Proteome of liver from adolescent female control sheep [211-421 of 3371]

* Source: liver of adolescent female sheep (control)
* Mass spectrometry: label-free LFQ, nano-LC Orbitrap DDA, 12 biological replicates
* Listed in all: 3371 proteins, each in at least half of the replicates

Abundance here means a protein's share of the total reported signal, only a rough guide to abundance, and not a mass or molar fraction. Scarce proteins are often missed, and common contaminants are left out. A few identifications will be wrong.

| gene name | description | matched species | share (%) |
| --- | --- | --- | --- |
| LOC101107486 | Uncharacterized protein | Ovis aries | 0.09 |
| ETHE1 | Persulfide dioxygenase ETHE1, mitochondrial | Bos taurus | 0.09 |
| AK2 | Adenylate kinase 2, mitochondrial | Ovis aries | 0.09 |
| MAT1A | S-adenosylmethionine synthase | Ovis aries | 0.089 |
| SLC27A2 | Solute carrier family 27 member 2 | Ovis aries | 0.087 |
| COL6A3 | Collagen type VI alpha 3 chain | Ovis aries | 0.087 |
| VIM | Vimentin | Ovis aries | 0.086 |
| SPTAN1 | Spectrin alpha, non-erythrocytic 1 | Bos taurus | 0.086 |
| LOC101122788 | UDP-glucuronosyltransferase | Ovis aries | 0.086 |
| EEF2 | Elongation factor 2 | Bos taurus | 0.086 |
| C11orf54 | Ester hydrolase C11orf54 homolog | Bos taurus | 0.086 |
| ECI2 | Enoyl-CoA delta isomerase 2 | Ovis aries | 0.085 |
| DDT | D-dopachrome decarboxylase | Bos taurus | 0.084 |
| CRYZ | Crystallin zeta | Ovis aries | 0.083 |
| ACADL | Acyl-CoA dehydrogenase, long chain | Ovis aries | 0.083 |
| BHMT | Betaine--homocysteine S-methyltransferase 1 | Bos taurus | 0.082 |
| LOC101105863 | Uncharacterized protein | Ovis aries | 0.082 |
| ETFB | Electron transfer flavoprotein subunit beta | Bos taurus | 0.082 |
| ETFA | Electron transfer flavoprotein subunit alpha, mitochondrial | Bos taurus | 0.082 |
| LOC101120131 | Uncharacterized protein | Ovis aries | 0.081 |
| ACAT1 | Acetyl-CoA acetyltransferase 1 | Ovis aries | 0.08 |
| PFN1 | Profilin-1 | Bos taurus | 0.079 |
| MUT | Methylmalonyl-CoA mutase | Bos taurus | 0.077 |
| PAH | Phenylalanine hydroxylase | Ovis aries | 0.076 |
| AGMAT | Agmatinase | Bos taurus | 0.076 |
| SULT1C4 | Sulfotransferase | Ovis aries | 0.076 |
| DPYS | Dihydropyrimidinase | Ovis aries | 0.076 |
| FH | Fumarate hydratase, mitochondrial | Sus scrofa | 0.076 |
| HADH | Hydroxyacyl-CoA dehydrogenase | Ovis aries | 0.075 |
| HSPA9 | Stress-70 protein, mitochondrial | Bos taurus | 0.075 |
| PHYH | Phytanoyl-CoA 2-hydroxylase | Ovis aries | 0.075 |
| YWHAE | 14-3-3 protein epsilon | Ovis aries | 0.074 |
| ACAD11 | Acyl-CoA dehydrogenase family member 11 | Ovis aries | 0.074 |
| CSAD | Cysteine sulfinic acid decarboxylase | Bos taurus | 0.074 |
| GC | GC, vitamin D binding protein | Ovis aries | 0.074 |
| FTH1 | Ferritin heavy chain | Ovis aries | 0.073 |
| I1U3B9 | Aldehyde dehydrogenase 1 family member L1 | Ovis aries | 0.072 |
| ASL | Uncharacterized protein | Ovis aries | 0.072 |
| W5Q7J4 | Uncharacterized protein | Ovis aries | 0.072 |
| LOC101110202 | Uncharacterized protein | Ovis aries | 0.072 |
| SLC25A4 | ADP/ATP translocase 1 | Bos taurus | 0.072 |
| GSTK1 | Glutathione S-transferase kappa | Ovis aries | 0.071 |
| SOD2 | Superoxide dismutase [Mn], mitochondrial | Bos taurus | 0.071 |
| GSTM4 | Glutathione S-transferase Mu 1 | Bos taurus | 0.071 |
| SULT2A1 | Sulfotransferase | Ovis aries | 0.071 |
| GCDH | Glutaryl-CoA dehydrogenase | Ovis aries | 0.071 |
| LDHB | L-lactate dehydrogenase | Ovis aries | 0.071 |
| PCK1 | Phosphoenolpyruvate carboxykinase, cytosolic [GTP] | Bos taurus | 0.071 |
| UQCRC2 | Ubiquinol-cytochrome c reductase core protein II | Ovis aries | 0.07 |
| GALM | Aldose 1-epimerase | Ovis aries | 0.069 |
| W5PSQ7 | Uncharacterized protein | Ovis aries | 0.069 |
| FGG | Fibrinogen gamma chain | Ovis aries | 0.069 |
| HSPE1 | 10 kDa heat shock protein, mitochondrial | Bos taurus | 0.068 |
| PGRMC1 | Membrane-associated progesterone receptor component 1 | Bos taurus | 0.068 |
| C3 | Complement C3 | Bos taurus | 0.068 |
| W5P5T4 | Uncharacterized protein | Ovis aries | 0.068 |
| GCAT | 2-amino-3-ketobutyrate coenzyme A ligase, mitochondrial | Bos taurus | 0.067 |
| LOC101104832 | Sulfotransferase | Ovis aries | 0.067 |
| ACY1 | Uncharacterized protein | Bos taurus | 0.066 |
| ACOX2 | Acyl-coenzyme A oxidase | Ovis aries | 0.066 |
| AGXT2 | Alanine--glyoxylate aminotransferase 2 | Ovis aries | 0.065 |
| PGAM1 | Phosphoglycerate mutase 1 | Bos taurus | 0.065 |
| CYB5R3 | NADH-cytochrome b5 reductase 3 | Bos taurus | 0.064 |
| UGT1A3 | UDP-glucuronosyltransferase | Ovis aries | 0.062 |
| ACAT2 | Acetyl-Coenzyme A acetyltransferase 2 | Bos taurus | 0.062 |
| QDPR | Quinoid dihydropteridine reductase | Ovis aries | 0.062 |
| TXN | Thioredoxin | Ovis aries | 0.062 |
| FGA | Fibrinogen alpha chain | Ovis aries | 0.062 |
| ECI1 | Enoyl-CoA delta isomerase 1 | Ovis aries | 0.062 |
| IGHM | Immunoglobulin heavy constant mu | Ovis aries | 0.061 |
| FTCD | Formimidoyltransferase cyclodeaminase | Ovis aries | 0.061 |
| IDH2 | Isocitrate dehydrogenase [NADP], mitochondrial | Bos taurus | 0.061 |
| LAP3 | Leucine aminopeptidase 3 | Ovis aries | 0.061 |
| MYH11 | Myosin heavy chain 11 | Ovis aries | 0.061 |
| PNPO | Pyridoxamine 5-phosphate oxidase | Ovis aries | 0.06 |
| AIFM1 | Apoptosis inducing factor mitochondria associated 1 | Ovis aries | 0.06 |
| ECH1 | Enoyl-CoA hydratase 1 | Ovis aries | 0.06 |
| C21orf33 | Chromosome 21 open reading frame 33 | Ovis aries | 0.06 |
| GANAB | Glucosidase II alpha subunit | Ovis aries | 0.06 |
| ACSL5 | Acyl-CoA synthetase long chain family member 5 | Ovis aries | 0.059 |
| PLS3 | Plastin-3 | Bos taurus | 0.058 |
| GSTZ1 | Uncharacterized protein | Sus scrofa | 0.058 |
| ANXA4 | Annexin | Ovis aries | 0.058 |
| GAMT | Guanidinoacetate N-methyltransferase | Bos taurus | 0.058 |
| PARK7 | Parkinson disease protein 7 homolog | Bos taurus | 0.057 |
| CES3 | Carboxylic ester hydrolase | Ovis aries | 0.057 |
| CPT2 | Carnitine palmitoyltransferase 2 | Ovis aries | 0.056 |
| W5QC92 | Uncharacterized protein | Ovis aries | 0.056 |
| CFL1 | Cofilin-1 | Ovis aries | 0.056 |
| PECR | Peroxisomal trans-2-enoyl-CoA reductase | Ovis aries | 0.055 |
| GOT1 | Aspartate aminotransferase, cytoplasmic | Bos taurus | 0.055 |
| ACADVL | Very long-chain specific acyl-CoA dehydrogenase, mitochondrial | Bos taurus | 0.054 |
| XYLB | Xylulokinase | Ovis aries | 0.054 |
| CPS1 | Uncharacterized protein | Bos taurus | 0.053 |
| HIBCH | 3-hydroxyisobutyryl-CoA hydrolase, mitochondrial | Ovis aries | 0.053 |
| SLC27A5 | Solute carrier family 27 member 5 | Ovis aries | 0.053 |
| PHB2 | Prohibitin-2 | Bos taurus | 0.053 |
| ARHGDIA | Rho GDP-dissociation inhibitor 1 | Bos taurus | 0.052 |
| FLNB | Filamin B | Ovis aries | 0.051 |
| TLN1 | Uncharacterized protein | Bos taurus | 0.051 |
| AGL | Amylo-alpha-1, 6-glucosidase, 4-alpha-glucanotransferase | Ovis aries | 0.05 |
| ZADH2 | Zinc binding alcohol dehydrogenase domain containing 2 | Ovis aries | 0.05 |
| ERP29 | Endoplasmic reticulum resident protein 29 | Bos taurus | 0.05 |
| ADH1C | ADH1C protein | Bos taurus | 0.05 |
| GSTT1 | Glutathione S-transferase theta-1 | Bos taurus | 0.049 |
| SDHB | Succinate dehydrogenase [ubiquinone] iron-sulfur subunit, mitochondrial | Bos taurus | 0.049 |
| EIF5A | Eukaryotic translation initiation factor 5A-1 | Bos taurus | 0.049 |
| CTSD | Cathepsin D | Capra hircus | 0.049 |
| ATP5PD | ATP synthase peripheral stalk subunit d, mitochondrial | Bos taurus | 0.048 |
| AHSG | Alpha-2-HS-glycoprotein | Ovis aries | 0.048 |
| ALDH4A1 | Aldehyde dehydrogenase 4 family member A1 | Ovis aries | 0.048 |
| RIDA | Reactive intermediate imine deaminase A homolog | Ovis aries | 0.048 |
| ETFDH | Electron transfer flavoprotein-ubiquinone oxidoreductase, mitochondrial | Bos taurus | 0.048 |
| LOC101106395 | Uncharacterized protein | Ovis aries | 0.048 |
| GLUL | Glutamine synthetase | Bos taurus | 0.047 |
| ANXA5 | Annexin | Bos taurus | 0.046 |
| CRAT | Carnitine O-acetyltransferase | Ovis aries | 0.046 |
| SUCLG1 | Succinate--CoA ligase | Ovis aries | 0.046 |
| TUFM | Elongation factor Tu | Ovis aries | 0.046 |
| SQRDL | Uncharacterized protein | Ovis aries | 0.046 |
| VDAC2 | Non-selective voltage-gated ion channel VDAC2 | Bos taurus | 0.045 |
| UQCRC1 | Cytochrome b-c1 complex subunit 1, mitochondrial | Bos taurus | 0.045 |
| HSP90AB1 | Uncharacterized protein | Sus scrofa | 0.045 |
| PHB1 | Prohibitin 1 | Bos taurus | 0.045 |
| ATP5PO | ATP synthase peripheral stalk subunit OSCP, mitochondrial | Bos taurus | 0.045 |
| PSAT1 | Phosphoserine aminotransferase | Bos taurus | 0.045 |
| GBA3 | Glucosylceramidase beta 3 (gene/pseudogene) | Ovis aries | 0.045 |
| POR | NADPH--cytochrome P450 reductase | Bos taurus | 0.045 |
| LOC101109838 | Uricase | Ovis aries | 0.044 |
| W5QAH5 | Uncharacterized protein | Ovis aries | 0.044 |
| W5NYH2 | Nucleoside diphosphate kinase | Ovis aries | 0.043 |
| EEF1G | Eukaryotic translation elongation factor 1 gamma | Ovis aries | 0.043 |
| W5Q7I2 | Uncharacterized protein | Ovis aries | 0.043 |
| AKR7A2 | AKR7A2 protein | Bos taurus | 0.043 |
| TTR | Transthyretin | Ovis aries | 0.043 |
| TKFC | Triokinase and FMN cyclase | Ovis aries | 0.043 |
| PCYOX1 | Prenylcysteine oxidase 1 | Bos taurus | 0.043 |
| GLYAT | Glycine N-acyltransferase | Bos taurus | 0.042 |
| RACK1 | Small ribosomal subunit protein RACK1 | Bos taurus | 0.042 |
| GALE | UDP-galactose-4-epimerase | Ovis aries | 0.042 |
| A0A287AFJ8 | Glutamate dehydrogenase | Sus scrofa | 0.042 |
| W5PC90 | Uncharacterized protein | Ovis aries | 0.042 |
| W5Q3C2 | Uncharacterized protein | Ovis aries | 0.042 |
| UBA1 | Ubiquitin like modifier activating enzyme 1 | Ovis aries | 0.042 |
| SND1 | Staphylococcal nuclease domain-containing protein 1 | Bos taurus | 0.042 |
| PCBD1 | Pterin-4-alpha-carbinolamine dehydratase | Bos taurus | 0.041 |
| VAT1 | Vesicle amine transport 1 | Bos taurus | 0.041 |
| ASGR1 | Asialoglycoprotein receptor 1 | Ovis aries | 0.041 |
| SUOX | Sulfite oxidase | Ovis aries | 0.041 |
| GSTP1 | Glutathione S-transferase P | Capra hircus | 0.041 |
| CNDP2 | Cytosolic non-specific dipeptidase | Bos taurus | 0.041 |
| TUBB | Tubulin beta chain | Bos taurus | 0.041 |
| HINT1 | Adenosine 5'-monophosphoramidase HINT1 | Bos taurus | 0.04 |
| PPA1 | Inorganic pyrophosphatase | Bos taurus | 0.04 |
| GALK1 | Galactokinase | Bos taurus | 0.04 |
| HAGH | Hydroxyacylglutathione hydrolase | Ovis aries | 0.04 |
| LOC101116729 | UDP-glucuronosyltransferase | Ovis aries | 0.039 |
| SULT1E1 | Sulfotransferase | Ovis aries | 0.039 |
| H6PD | Hexose-6-phosphate dehydrogenase/glucose 1-dehydrogenase | Ovis aries | 0.039 |
| UROC1 | Urocanate hydratase 1 | Bos taurus | 0.039 |
| RPSA | Small ribosomal subunit protein uS2 | Ovis aries | 0.039 |
| PSME1 | Proteasome activator complex subunit 1 | Bos taurus | 0.039 |
| CANX | Calnexin | Ovis aries | 0.039 |
| CPS1 | Carbamoyl-phosphate synthase 1 | Sus scrofa | 0.039 |
| W5PD67 | Uncharacterized protein | Ovis aries | 0.039 |
| UGP2 | UTP--glucose-1-phosphate uridylyltransferase | Bos taurus | 0.039 |
| MAOB | Amine oxidase [flavin-containing] B | Bos taurus | 0.038 |
| SPR | Sepiapterin reductase (7,8-dihydrobiopterin:NADP+ oxidoreductase) | Ovis aries | 0.038 |
| COX6A1 | Cytochrome c oxidase subunit 6A1, mitochondrial | Bos taurus | 0.038 |
| CTSB | Cathepsin B | Ovis aries | 0.037 |
| LOC101106720 | Uncharacterized protein | Ovis aries | 0.037 |
| PCBP1 | Poly(rC)-binding protein 1 | Bos taurus | 0.037 |
| HNRNPK | Heterogeneous nuclear ribonucleoprotein K | Bos taurus | 0.037 |
| GBE1 | 1,4-alpha-glucan branching enzyme 1 | Ovis aries | 0.037 |
| FASN | Fatty acid synthase | Ovis aries | 0.037 |
| W5P228 | Uncharacterized protein | Ovis aries | 0.037 |
| MYL9 | Myosin regulatory light polypeptide 9 | Bos taurus | 0.036 |
| HSD17B6 | 17-beta-hydroxysteroid dehydrogenase type 6 | Bos taurus | 0.036 |
| RPL4 | Large ribosomal subunit protein uL4 | Bos taurus | 0.036 |
| NDUFS1 | NADH:ubiquinone oxidoreductase core subunit S1 | Ovis aries | 0.036 |
| MYL6 | Myosin light polypeptide 6 | Bos taurus | 0.036 |
| PGFSL2 | Prostaglandin F synthase-like2 protein | Bos taurus | 0.036 |
| ASPDH | Aspartate dehydrogenase domain containing | Bos taurus | 0.035 |
| NADK2 | NAD kinase 2, mitochondrial | Bos taurus | 0.035 |
| UGT1A1 | UDP-glucuronosyltransferase | Ovis aries | 0.035 |
| DPYD | Dihydropyrimidine dehydrogenase | Ovis aries | 0.035 |
| HSD17B13 | Uncharacterized protein | Sus scrofa | 0.035 |
| HNRNPA2B1 | Heterogeneous nuclear ribonucleoproteins A2/B1 | Bos taurus | 0.035 |
| ACADS | Acyl-CoA dehydrogenase, C-2 to C-3 short chain | Ovis aries | 0.034 |
| ANXA2 | Annexin A2 | Ovis aries | 0.034 |
| CYP2E1 | Cytochrome P450 2E1 | Bos taurus | 0.034 |
| RPS3 | Small ribosomal subunit protein uS3 | Bos taurus | 0.034 |
| CCT3 | T-complex protein 1 subunit gamma | Bos taurus | 0.034 |
| FN1 | Fibronectin 1 | Ovis aries | 0.033 |
| RBP1 | Retinol binding protein 1 | Ovis aries | 0.033 |
| CROT | Carnitine O-octanoyltransferase | Ovis aries | 0.033 |
| TXNDC17 | Thioredoxin domain containing 17 | Ovis aries | 0.033 |
| SERPINC1 | Antithrombin-III | Ovis aries | 0.033 |
| CYP1A2 | Cytochrome P450 | Ovis aries | 0.033 |
| HOGA1 | 4-hydroxy-2-oxoglutarate aldolase 1 | Ovis aries | 0.032 |
| PRDX4 | Peroxiredoxin 4 | Ovis aries | 0.032 |
| CTSC | Cathepsin C | Ovis aries | 0.032 |
| HDHD3 | Haloacid dehalogenase like hydrolase domain containing 3 | Ovis aries | 0.032 |
| HAO1 | Hydroxyacid oxidase 1 | Ovis aries | 0.032 |
| ECHDC3 | Enoyl-CoA hydratase domain containing 3 | Ovis aries | 0.032 |
| DDOST | Dolichyl-diphosphooligosaccharide--protein glycosyltransferase 48 kDa subunit | Bos taurus | 0.032 |
| CA2 | Carbonic anhydrase 2 | Ovis aries | 0.032 |
| AKR1D1 | Aldo-keto reductase family 1 member D1 | Bos taurus | 0.031 |
| ACSM5 | Acyl-CoA synthetase medium chain family member 5 | Ovis aries | 0.031 |
| DLD | Dihydrolipoyl dehydrogenase | Ovis aries | 0.031 |
| ERP44 | Endoplasmic reticulum resident protein 44 | Bos taurus | 0.031 |